Sentrin-specific protease 6 (Senp6), Mus musculus

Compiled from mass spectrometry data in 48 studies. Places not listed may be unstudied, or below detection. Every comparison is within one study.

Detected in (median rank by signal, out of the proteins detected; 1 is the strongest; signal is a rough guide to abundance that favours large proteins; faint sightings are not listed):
  cortical GFP-negative cells | no. 1900 of 4700 (1 study)
  B cells | no. 2500 of 7500 (1 study)
  gonadal white adipocytes | no. 3000 of 7600 (1 study)
  lung adenocarcinoma cells | no. 2800 of 5500 (1 study)
  embryo head | no. 3300 of 7400 (1 study)
  ovary | no. 3600 of 7900 (1 study)
  embryonic stem cells | no. 3400 of 6200 (6 studies, 320 to 5100)
  activated CD4+ T cells | no. 3000 of 4800 (1 study)
  blood progenitor cells | no. 3900 of 8300 (1 study)
  B16-F10 cells | no. 3800 of 7400 (1 study)
  mini-oocytes | no. 3600 of 6000 (1 study)
  retinal progenitor cells | no. 3300 of 4700 (1 study)
  glomeruli | no. 4700 of 9700 (1 study)
  MutuDC cells | no. 3900 of 6400 (1 study)
  activated B cells | no. 4400 of 7800 (2 studies, 4100 to 4800)
  hepatoma cells | no. 4700 of 8600 (1 study)
  testis | no. 5100 of 9500 (2 studies, 4700 to 5400)
  somites | no. 4500 of 7500 (1 study)
  colon epithelial cells | no. 4600 of 7700 (1 study)
  cytotoxic T cells | no. 4100 of 6000 (1 study)
  lymph node T cells | no. 4500 of 7000 (1 study)
  Th2 cells | no. 4500 of 7200 (2 studies, 4400 to 4600)
  posterior presomitic mesoderm | no. 4600 of 7400 (1 study)
  anterior presomitic mesoderm | no. 4700 of 7500 (1 study)
  microglia | no. 4700 of 7400 (1 study)
  MH22a cells | no. 4400 of 6300 (1 study)
  CD4+ T cells | no. 4700 of 7100 (1 study)
  pluripotent stem cells | no. 4700 of 7000 (1 study)
  CD8+ T cells | no. 5000 of 7700 (1 study)
  round spermatids | no. 4800 of 7000 (1 study)
  spermatocytes | no. 4900 of 7000 (1 study)
  spinal cord macrophages | no. 5700 of 8400 (1 study)
  brain | no. 6200 of 9700 (2 studies, 6000 to 6400)

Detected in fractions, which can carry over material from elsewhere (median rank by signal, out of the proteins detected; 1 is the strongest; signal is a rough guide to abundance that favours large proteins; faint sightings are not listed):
  gonadal white adipocytes, culture medium | no. 320 of 6900 (1 study)
  brain microvessels, microvascular fragments | no. 1800 of 9100 (1 study)

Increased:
  activated vs naive — primary B cells from mouse lymph nodes — 1.8× (n=3)
  TLR9 ligand added vs none, in wild-type B cells stimulated with anti-IgM and anti-CD40 — splenic CD23+ B cells from mice, purified and stimulated in vitro — 1.8× (n=4)
  TLR9 ligand added vs none, in Rock1 knockout B cells stimulated with anti-IgM and anti-CD40 — splenic CD23+ B cells from mice, purified and stimulated in vitro — 1.7× (n=4)
  anti-CD40 + IL-4 (40 h) vs naive — B cells purified from lymph nodes of adult C57BL/6 mice — 2× (n=3)
  anti-IgM + anti-CD40 + IL-4 (40 h) vs naive — B cells purified from lymph nodes of adult C57BL/6 mice — 1.6× (n=3)
  anti-IgM + IL-4 (40 h) vs naive — B cells purified from lymph nodes of adult C57BL/6 mice — 2.2× (n=3)
  wild-type Citrobacter rodentium infection vs uninfected — intestinal epithelial cells isolated from the colon of mice — 1.4× (n=2)
  4F mini-oocytes (day 21) vs in vivo fully grown oocytes — oocyte-like cells (mini-oocytes) induced in culture from mouse embryonic stem cells vs fully grown oocytes collected from ovaries of mice — 1.7× (n=3)

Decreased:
  Compound 27 Elovl1 inhibitor (5 days) vs vehicle — cytoplasmic fraction of bone marrow cells from INR leukemic mice co-cultured with bone marrow endothelial cells — 1.6× (n=3)
  Ctu1 knockout vs control, both with 50 nM rapamycin — mouse EPP2 pancreatic cancer cells with doxycycline-induced Cas9 — 1.6× (n=5)
  Elp3 knockout vs control, both with 50 nM rapamycin — mouse EPP2 pancreatic cancer cells with doxycycline-induced Cas9 — 1.6× (n=5)
  medium from Atg7 knockout adipocytes vs medium from wild type adipocytes, both on high-fat diet — medium conditioned for 24 h by gonadal white adipose tissue adipocytes from high-fat-diet-fed mice — 1.8× (n=4)
  6-AN/Cys@ZIF-8 (24 h) vs untreated — mouse Hepa1-6 hepatoma cells — 1.7× (n=4)

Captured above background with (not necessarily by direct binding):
  full-length ZFP57-TurboID pull-down vs TurboID alone — streptavidin pull-downs of biotinylated proteins from nuclei of mouse embryonic stem cells — 3.4× (n=4)

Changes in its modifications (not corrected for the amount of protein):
  S1116 phosphorylation (Q6P7W0): etoposide (0.5 µM, 4 h) vs untreated — mouse embryonic stem cells grown in SILAC medium — 1.5× lower (n=2)
  S211 phosphorylation (Q6P7W0): JAK2 V617F vs wild-type JAK2, both untreated — mouse Ba/F3 pro-B cells expressing JAK2 — 2.2× lower (n=4)
  S344 phosphorylation (Q6P7W0): JAK2 V617F vs wild-type JAK2, both untreated — mouse Ba/F3 pro-B cells expressing JAK2 — 2× higher (n=4)
  S344 phosphorylation (Q6P7W0): ruxolitinib and EPO vs EPO alone, wild-type JAK2 — mouse Ba/F3 pro-B cells expressing JAK2 — 3.2× lower (n=4)
  S344 phosphorylation (Q6P7W0): Ybx1 shRNA knockdown vs non-targeting shRNA — mouse Ba/F3 pro-B cells expressing JAK2 V617F — 1.8× higher (n=4)
  S355 and/or S356 phosphorylation (Q6P7W0): ruxolitinib and EPO vs EPO alone, wild-type JAK2 — mouse Ba/F3 pro-B cells expressing JAK2 — 1.8× higher (n=4)
  S355 and/or S356 phosphorylation (Q6P7W0): MEK inhibitor vs DMSO — mouse Ba/F3 pro-B cells expressing JAK2 V617F — quantified only in DMSO (n=4)
  S355 and/or S356 phosphorylation (Q6P7W0): 4OHT induction of cRAF-ErT2 (2 h) vs non-induced, both with DMSO — Erk1-knockout, Erk2-null mouse embryonic stem cells expressing analogue-sensitive Erk2 Q103A and inducible cRAF-ErT2 — 2.4× lower (n=3)
  S355 and/or S356 phosphorylation (Q6P7W0): 32 °C vs 37 °C, both in 350 mOsm/l medium — quiescent primary lung fibroblasts from mice, grown to confluence in culture — 1.3× higher (n=2)
  S938 phosphorylation (Q6P7W0): Ybx1 shRNA knockdown vs non-targeting shRNA — mouse Ba/F3 pro-B cells expressing JAK2 V617F — quantified only in Ybx1 knockdown (n=4)